**Proteome of purified heart mitochondria from 17-week-old control mice (rows 1–182 of 1278)**

Ultrapure cardiac mitochondria were prepared from adult mice with a loxP-flanked Ssbp1 allele but lacking cre, so mtSSB expression is normal. They are the controls for a study of how losing mtSSB, which is essential for starting mtDNA replication, affects the heart.

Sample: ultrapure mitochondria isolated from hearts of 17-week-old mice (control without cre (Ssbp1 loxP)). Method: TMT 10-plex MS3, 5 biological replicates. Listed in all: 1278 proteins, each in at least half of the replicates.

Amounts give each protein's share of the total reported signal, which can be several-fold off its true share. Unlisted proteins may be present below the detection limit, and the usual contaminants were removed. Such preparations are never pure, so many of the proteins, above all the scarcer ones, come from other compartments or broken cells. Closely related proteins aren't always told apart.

symbol	abundance (%)
Atp5f1a	9.7
Atp5f1b	7.3
Mdh2	5.8
Etfa	3.9
Cox4i1	2.9
Etfb	2.8
Aco2	2.7
Hspd1	2.6
Atp5pd	2.4
Cox6b1	2.3
Hadhb	2.2
Cox5a	2.1
Atp5me	2.1
Uqcrb	1.5
Ckmt2	1.5
Atp5po	1.4
Uqcrc2	1.4
Acat1	1.3
Hspa9	1.3
Hadha	1.2
Ndufa2	1.2
Acaa2	1.1
Dld	0.99
Cox5b	0.98
Ndufa7	0.89
Nnt	0.81
Fh	0.78
Uqcrfs1	0.71
Sucla2	0.65
Acadvl	0.59
Chchd3	0.58
Myh6	0.58
Dlat	0.57
Cox6c	0.55
Immt	0.53
Etfdh	0.52
Vdac1	0.51
Got2	0.5
Pdhx	0.49
Suclg1	0.47
Hspe1	0.44
Uqcrc1	0.43
Ndufs5	0.42
Echs1	0.4
Ndufv2	0.4
Ndufs1	0.38
Idh3a	0.36
Pcca	0.35
Acadl	0.34
Ndufb4	0.33
Gatd3	0.33
Prdx5	0.33
Atp5f1d	0.32
Pdhb	0.32
Acadm	0.28
Idh2	0.28
Sdha	0.28
Ndufa9	0.26
Cycs	0.25
Atp5mf	0.24
Cs	0.24
Atp5mg	0.23
Pdha1	0.23
Sdhb	0.23
Mtatp8	0.23
Cyc1	0.22
Ndufa6	0.22
Ndufb10	0.22
Ndufa13	0.22
Aldh6a1	0.2
Ndufv1	0.2
Eci2	0.2
Aifm1	0.19
Auh	0.19
Eci1	0.19
Ppif	0.19
Ndufs4	0.18
Tufm	0.18
Ndufb9	0.17
Ndufb1	0.17
Slc25a4	0.17
Uqcrq	0.16
Ndufa5	0.16
Atp5pf	0.16
Hadh	0.16
Ogdh	0.15
Opa1	0.15
Clybl	0.15
Oxct1	0.15
Atp5f1c	0.15
Slc25a12	0.14
Ndufa10	0.13
Uqcrh	0.13
Slc25a13	0.12
Acss1	0.12
Ndufs8	0.12
Mccc1	0.12
Dlst	0.12
Idh3b	0.11
Actc1/Acta2/Acta1/…	0.11
Ndufa12	0.11
Ndufv3	0.11
Dbt	0.11
Tpm1	0.11
Suclg2	0.1
Cox7a2	0.1
Ndufa8	0.1
Hsdl2	0.1
Idh3g	0.1
Mybpc3	0.099
Vwa8	0.099
Phb2	0.097
Coq9	0.094
Ndufs7	0.093
Hspa8	0.093
Lonp1	0.092
Atp5pb	0.091
Tfam	0.09
Aldh2	0.09
Ndufb8	0.088
Acads	0.088
Apool	0.087
Glud1	0.086
Atp5mj	0.086
Crat	0.083
Ndufs3	0.083
Tnnt2	0.082
Atp5f1e	0.081
Park7	0.08
Ivd	0.08
Ech1	0.079
Nipsnap2	0.079
Letm1	0.078
Lrpprc	0.076
Ak3	0.075
Myl3	0.072
Timm8a1	0.071
Decr1	0.071
Mmut	0.071
Dhrs4	0.07
Afg3l2	0.07
Clpp	0.07
Hibch	0.07
Cpt1b	0.069
Pitrm1	0.069
Timm44	0.067
Fabp3	0.067
Kgd4	0.066
Vdac3	0.064
Tnni3	0.064
Aldh4a1	0.064
Ndufs6	0.063
Ndufb6	0.062
Acot2	0.061
Sirt5	0.061
Cisd1	0.06
Ndufb7	0.058
Lyrm4	0.058
Mrrf	0.057
Ttn	0.057
Coq8a	0.055
Mrpl33	0.055
Ndufa4	0.054
Mtco2	0.053
Mrpl12	0.053
Ssbp1	0.052
Atad3a	0.051
Sod2	0.051
Acad12	0.049
Pc	0.048
Msrb2	0.048
Abhd11	0.048
Mrps34	0.048
Acot13	0.048
Slc25a5	0.047
Cpt2	0.047
Uqcr10	0.047
Slc25a11	0.047
Coq6	0.047
Pccb	0.046
Coq5	0.046
Pnpt1	0.046

ATP synthase alpha and beta subunits, malate dehydrogenase and electron transfer flavoprotein subunit alpha are the most abundant. The prominence of the flavoproteins reflects the heart's reliance on fatty acid oxidation. Subunits of complexes I, III, IV and V rank high, and myosin-6 reveals some contractile protein carried through the purification.